# Ileal ulcer edge versus paired non-involved ileum in Crohn's disease

Biopsies were taken from the edge of ileal ulcers and from paired non-involved ileum of the same patients with Crohn's disease. Whole-biopsy proteomes were compared by label-free LC-MS/MS. Ulcer edges are sites of active inflammation, where the epithelium is damaged and immune cells infiltrate the mucosa.

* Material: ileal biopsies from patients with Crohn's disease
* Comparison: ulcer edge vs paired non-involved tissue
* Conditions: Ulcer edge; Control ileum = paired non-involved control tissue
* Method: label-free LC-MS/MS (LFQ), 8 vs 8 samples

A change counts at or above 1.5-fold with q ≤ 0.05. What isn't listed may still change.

Of 3533 proteins tested, 81 were higher and 123 lower in “Ulcer edge” than in “Control ileum”.

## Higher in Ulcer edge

| Symbol | Protein name | Fold change |
| --- | --- | --- |
| CHMP2B | Charged multivesicular body protein 2b | 4.8× |
| AZU1 | Azurocidin | 4.8× |
| MMP9 | Matrix metalloproteinase-9 | 4× |
| LTF | Lactotransferrin | 3.7× |
| DEFA1/DEFA3 | Neutrophil defensin 1 | 3.3× |
| ITGAM | Integrin alpha-M | 3.3× |
| IGHV3-7/IGHV3-21/IGHV3-48/… | Immunoglobulin heavy variable 3-7 | 2.9× |
| CD38 | ADP-ribosyl cyclase/cyclic ADP-ribose hydrolase 1 | 2.8× |
| LCN2 | Neutrophil gelatinase-associated lipocalin | 2.7× |
| S100A9 | Protein S100-A9 | 2.7× |
| CEACAM5 | Cell adhesion molecule CEACAM5 | 2.6× |
| MNDA | Myeloid cell nuclear differentiation antigen | 2.6× |
| S100A8 | Protein S100-A8 | 2.6× |
| MPO | Myeloperoxidase | 2.5× |
| BASP1 | Brain acid soluble protein 1 | 2.5× |
| MZB1 | Marginal zone B- and B1-cell-specific protein | 2.5× |
| NNMT | Nicotinamide N-methyltransferase | 2.3× |
| HK2 | Hexokinase-2 | 2.3× |
| CLIC6 | Chloride intracellular channel protein 6 | 2.2× |
| GALNT5 | Polypeptide N-acetylgalactosaminyltransferase 5 | 2.1× |
| UNC13D | Protein unc-13 homolog D | 2× |
| NCF1/NCF1B/NCF1C | Neutrophil cytosol factor 1 | 2× |
| NCF2 | Neutrophil cytosol factor 2 | 2× |
| GBP5 | Guanylate-binding protein 5 | 2× |
| FGL2 | Fibroleukin | 2× |
| HSPA13 | Heat shock 70 kDa protein 13 | 1.9× |
| TXNDC5 | Thioredoxin domain-containing protein 5 | 1.9× |
| THY1 | Thy-1 membrane glycoprotein | 1.9× |
| CTSG | Cathepsin G | 1.9× |
| ITGB2 | Integrin beta-2 | 1.9× |
| IFI30 | Gamma-interferon-inducible lysosomal thiol reductase | 1.9× |
| P0DOX2 | Immunoglobulin alpha-2 heavy chain | 1.8× |
| SPCS1 | Signal peptidase complex subunit 1 | 1.8× |
| WARS1 | Tryptophan--tRNA ligase, cytoplasmic | 1.8× |
| PYGL | Glycogen phosphorylase, liver form | 1.8× |
| MSH3 | DNA mismatch repair protein Msh3 | 1.8× |
| PYCR1 | Pyrroline-5-carboxylate reductase 1, mitochondrial | 1.8× |
| ANXA3 | Annexin A3 | 1.8× |
| SEC11C | Signal peptidase complex catalytic subunit SEC11C | 1.7× |
| GNE | Bifunctional UDP-N-acetylglucosamine 2-epimerase/N-acetylmannosamine kinase | 1.7× |
| ISG20 | Interferon-stimulated gene 20 kDa protein | 1.7× |
| SIRPA/SIRPB1 | Tyrosine-protein phosphatase non-receptor type substrate 1 | 1.7× |
| SRM | Spermidine synthase | 1.7× |
| P0DOX7 | Immunoglobulin kappa light chain | 1.7× |
| MAGT1 | Dolichyl-diphosphooligosaccharide--protein glycosyltransferase subunit MAGT1 | 1.7× |
| CTSH | Pro-cathepsin H | 1.7× |
| IGLL5/IGLC1 | Immunoglobulin lambda-1 light chain | 1.7× |
| SLC1A5 | Neutral amino acid transporter B(0) | 1.7× |
| STAT1 | Signal transducer and activator of transcription 1-alpha/beta | 1.7× |
| TMEM165 | Putative divalent cation/proton antiporter TMEM165 | 1.7× |
| ATP6V1E1 | V-type proton ATPase subunit E 1 | 1.6× |
| MANF | Mesencephalic astrocyte-derived neurotrophic factor | 1.6× |
| MGAT1 | Alpha-1,3-mannosyl-glycoprotein 2-beta-N-acetylglucosaminyltransferase | 1.6× |
| DTX3L | E3 ubiquitin-protein ligase DTX3L | 1.6× |
| CRELD2 | Protein disulfide isomerase CRELD2 | 1.6× |
| GCA | Grancalcin | 1.6× |
| COL18A1 | Collagen alpha-1(XVIII) chain | 1.6× |
| JCHAIN | Immunoglobulin J chain | 1.6× |
| IGHA1 | Immunoglobulin heavy constant alpha 1 | 1.6× |
| EPX | Eosinophil peroxidase | 1.6× |
| ALOX15 | Polyunsaturated fatty acid lipoxygenase ALOX15 | 1.6× |
| RNASE2 | Non-secretory ribonuclease | 1.6× |
| ITIH1 | Inter-alpha-trypsin inhibitor heavy chain H1 | 1.6× |
| HVCN1 | Voltage-gated hydrogen channel 1 | 1.6× |
| CYBB | NADPH oxidase 2 | 1.6× |
| MRI1 | Methylthioribose-1-phosphate isomerase | 1.6× |
| IFITM3/IFITM1/IFITM2 | Interferon-induced transmembrane protein 3 | 1.6× |
| PRDX4 | Peroxiredoxin-4 | 1.6× |
| NBEAL2 | Neurobeachin-like protein 2 | 1.6× |
| CDV3 | Protein CDV3 homolog | 1.6× |
| PRG3 | Proteoglycan 3 | 1.6× |
| LYZ | Lysozyme C | 1.6× |
| IGHV4-38-2/IGHV4-30-4/IGHV4-61/… | Immunoglobulin heavy variable 4-38-2 | 1.5× |
| ICAM1 | Intercellular adhesion molecule 1 | 1.5× |
| VCAN | Versican core protein | 1.5× |
| P3H1 | Prolyl 3-hydroxylase 1 | 1.5× |
| ARHGEF2 | Rho guanine nucleotide exchange factor 2 | 1.5× |
| GALNT7 | N-acetylgalactosaminyltransferase 7 | 1.5× |
| RNASE3 | Eosinophil cationic protein | 1.5× |
| MKI67 | Proliferation marker protein Ki-67 | 1.5× |
| IGHM | Immunoglobulin heavy constant mu | 1.5× |

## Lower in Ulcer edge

| Gene | Protein | Fold change |
| --- | --- | --- |
| HMGCS2 | Hydroxymethylglutaryl-CoA synthase, mitochondrial | 7.8× |
| LCT | Lactase/phlorizin hydrolase | 5.1× |
| ENPP3 | Ectonucleotide pyrophosphatase/phosphodiesterase family member 3 | 3.9× |
| SULT2A1 | Sulfotransferase 2A1 | 3.8× |
| ABCA8 | ABC-type organic anion transporter ABCA8 | 3.4× |
| PCK1 | Phosphoenolpyruvate carboxykinase, cytosolic [GTP] | 3.1× |
| MOCS1 | Molybdenum cofactor biosynthesis protein 1 | 2.8× |
| FABP2 | Fatty acid-binding protein, intestinal | 2.6× |
| GDA | Guanine deaminase | 2.6× |
| BPHL | Serine hydrolase BPHL | 2.6× |
| FABP6 | Gastrotropin | 2.5× |
| FABP1 | Fatty acid-binding protein, liver | 2.5× |
| UGT2A3 | UDP-glucuronosyltransferase 2A3 | 2.5× |
| DDC | Aromatic-L-amino-acid decarboxylase | 2.4× |
| MAOA | Amine oxidase [flavin-containing] A | 2.4× |
| RBP2 | Retinol-binding protein 2 | 2.4× |
| NTS | Neurotensin/neuromedin N | 2.4× |
| ABCB1 | ATP-dependent translocase ABCB1 | 2.4× |
| PDZK1/PDZK1P1 | Na(+)/H(+) exchange regulatory cofactor NHE-RF3 | 2.3× |
| ABHD6 | Monoacylglycerol lipase ABHD6 | 2.3× |
| CYBRD1 | Plasma membrane ascorbate-dependent reductase CYBRD1 | 2.2× |
| MOGAT2 | 2-acylglycerol O-acyltransferase 2 | 2.2× |
| ACSL5 | Long-chain-fatty-acid--CoA ligase 5 | 2.2× |
| CYP4F11 | Cytochrome P450 4F11 | 2.2× |
| SCIN | Scinderin | 2.2× |
| MME | Neprilysin | 2.2× |
| AKR1B10 | Aldo-keto reductase family 1 member B10 | 2.1× |
| GSTA1 | Glutathione S-transferase A1 | 2.1× |
| GPAT3 | Glycerol-3-phosphate acyltransferase 3 | 2.1× |
| PTGR1 | Prostaglandin reductase 1 | 2.1× |
| PCK2 | Phosphoenolpyruvate carboxykinase [GTP], mitochondrial | 2.1× |
| MTTP | Microsomal triglyceride transfer protein large subunit | 2.1× |
| ACOX1 | Peroxisomal acyl-coenzyme A oxidase 1 | 2.1× |
| AADAC | Arylacetamide deacetylase | 2.1× |
| MEP1B | Meprin A subunit beta | 2× |
| XDH | Xanthine dehydrogenase/oxidase | 2× |
| MTARC2 | Mitochondrial amidoxime reducing component 2 | 2× |
| DPEP1 | Dipeptidase 1 | 2× |
| SDSL | Serine dehydratase-like | 2× |
| CES2 | Cocaine esterase | 2× |
| UGT1A10/UGT1A7 | UDP-glucuronosyltransferase 1A10 | 2× |
| UGT2B7 | UDP-glucuronosyltransferase 2B7 | 2× |
| MGAM | Maltase-glucoamylase | 2× |
| CYB5A | Cytochrome b5 | 2× |
| ASPN | Asporin | 1.9× |
| OAT | Ornithine aminotransferase, mitochondrial | 1.9× |
| ABCD1 | ATP-binding cassette sub-family D member 1 | 1.9× |
| CHDH | Choline dehydrogenase, mitochondrial | 1.9× |
| GLS | Glutaminase kidney isoform, mitochondrial | 1.9× |
| NAALADL1 | Aminopeptidase NAALADL1 | 1.9× |
| MAOB | Amine oxidase [flavin-containing] B | 1.9× |
| HSD17B2 | 17-beta-hydroxysteroid dehydrogenase type 2 | 1.9× |
| CROT | Peroxisomal carnitine O-octanoyltransferase | 1.9× |
| LGALS2 | Galectin-2 | 1.8× |
| VIL1 | Villin-1 | 1.8× |
| FBP1 | Fructose-1,6-bisphosphatase 1 | 1.8× |
| ACAA1 | 3-ketoacyl-CoA thiolase, peroxisomal | 1.8× |
| CYP2S1 | Cytochrome P450 2S1 | 1.8× |
| PKLR | Pyruvate kinase PKLR | 1.8× |
| CLCA1 | Calcium-activated chloride channel regulator 1 | 1.8× |
| PRXL2A | Peroxiredoxin-like 2A | 1.8× |
| ACSF2 | Medium-chain acyl-CoA ligase ACSF2, mitochondrial | 1.8× |
| GPD1 | Glycerol-3-phosphate dehydrogenase [NAD(+)], cytoplasmic | 1.8× |
| CBR1 | Carbonyl reductase [NADPH] 1 | 1.8× |
| ACO2 | Aconitate hydratase, mitochondrial | 1.8× |
| ANXA13 | Annexin A13 | 1.8× |
| CKB | Creatine kinase B-type | 1.8× |
| ETFDH | Electron transfer flavoprotein-ubiquinone oxidoreductase, mitochondrial | 1.8× |
| SULT1A4/SULT1A3 | Sulfotransferase 1A4 | 1.7× |
| EPHX2 | Bifunctional epoxide hydrolase 2 | 1.7× |
| SLC27A4 | Long-chain fatty acid transport protein 4 | 1.7× |
| APOA4 | Apolipoprotein A-IV | 1.7× |
| ENTPD5 | Nucleoside diphosphate phosphatase ENTPD5 | 1.7× |
| ABCB11 | Bile salt export pump | 1.7× |
| GATM | Glycine amidinotransferase, mitochondrial | 1.7× |
| CENPV | Centromere protein V | 1.7× |
| ACADS | Short-chain specific acyl-CoA dehydrogenase, mitochondrial | 1.7× |
| SORD | Sorbitol dehydrogenase | 1.7× |
| AGMAT | Guanidino acid hydrolase, mitochondrial | 1.7× |
| LIPA | Lysosomal acid lipase/cholesteryl ester hydrolase | 1.7× |
| CLIC5 | Chloride intracellular channel protein 5 | 1.7× |
| DGAT1 | Diacylglycerol O-acyltransferase 1 | 1.7× |
| ENPEP | Glutamyl aminopeptidase | 1.7× |
| PPT1 | Palmitoyl-protein thioesterase 1 | 1.7× |
| PLS1 | Plastin-1 | 1.7× |
| SULT2B1 | Sulfotransferase 2B1 | 1.7× |
| MGST3 | Glutathione S-transferase 3, mitochondrial | 1.7× |
| MPP1 | 55 kDa erythrocyte membrane protein | 1.7× |
| OTC | Ornithine transcarbamylase, mitochondrial | 1.6× |
| NHERF1 | Na(+)/H(+) exchange regulatory cofactor NHE-RF1 | 1.6× |
| DHRS11 | Dehydrogenase/reductase SDR family member 11 | 1.6× |
| CHP2 | Calcineurin B homologous protein 2 | 1.6× |
| DHRS1 | Dehydrogenase/reductase SDR family member 1 | 1.6× |
| CA13 | Carbonic anhydrase 13 | 1.6× |
| MEP1A | Meprin A subunit alpha | 1.6× |
| ABAT | 4-aminobutyrate aminotransferase, mitochondrial | 1.6× |
| MPST | 3-mercaptopyruvate sulfurtransferase | 1.6× |
| ASAP2 | Arf-GAP with SH3 domain, ANK repeat and PH domain-containing protein 2 | 1.6× |
| NDUFA2 | NADH dehydrogenase [ubiquinone] 1 alpha subcomplex subunit 2 | 1.6× |
| SLC25A1 | Tricarboxylate transport protein, mitochondrial | 1.6× |
| ALDOB | Fructose-bisphosphate aldolase B | 1.6× |
| CRAT | Carnitine O-acetyltransferase | 1.6× |
| CISD1 | CDGSH iron-sulfur domain-containing protein 1 | 1.6× |
| HEBP1 | Heme-binding protein 1 | 1.6× |
| PC | Pyruvate carboxylase, mitochondrial | 1.6× |
| RRAS2 | Ras-related protein R-Ras2 | 1.6× |
| MYO1A | Unconventional myosin-Ia | 1.6× |
| HADHA | Trifunctional enzyme subunit alpha, mitochondrial | 1.5× |
| OGN | Mimecan | 1.5× |
| GSTT1 | Glutathione S-transferase theta-1 | 1.5× |
| HADHB | Trifunctional enzyme subunit beta, mitochondrial | 1.5× |
| NOL4L/NOL4 | Nucleolar protein 4-like | 1.5× |
| NMES1 | Normal mucosa of esophagus-specific gene 1 protein | 1.5× |
| CYP27A1 | Sterol 26-hydroxylase, mitochondrial | 1.5× |
| SUCLG2 | Succinate--CoA ligase [GDP-forming] subunit beta, mitochondrial | 1.5× |
| CNDP2 | Cytosolic non-specific dipeptidase | 1.5× |
| NDRG1 | Protein NDRG1 | 1.5× |
| PDLIM2 | PDZ and LIM domain protein 2 | 1.5× |
| BDH2 | Dehydrogenase/reductase SDR family member 6 | 1.5× |
| KRT20 | Keratin, type I cytoskeletal 20 | 1.5× |
| SYNPO | Synaptopodin | 1.5× |
| GIPC2 | PDZ domain-containing protein GIPC2 | 1.5× |
| MYO15B | Unconventional myosin-XVB | 1.5× |

Neutrophil granule and effector proteins are higher at the ulcer edge, including azurocidin, myeloperoxidase, lactotransferrin, defensins, S100A8/A9, cathepsin G and the NADPH oxidase subunits. Plasma-cell markers such as MZB1, CD38 and immunoglobulins are also higher. Lower proteins are mostly those of absorptive enterocytes (lactase, maltase-glucoamylase, FABP2, FABP6, MOGAT2, RBP2) and the ketogenic enzyme HMGCS2, so much of the change likely reflects immune infiltration and epithelial loss rather than regulation within individual cells.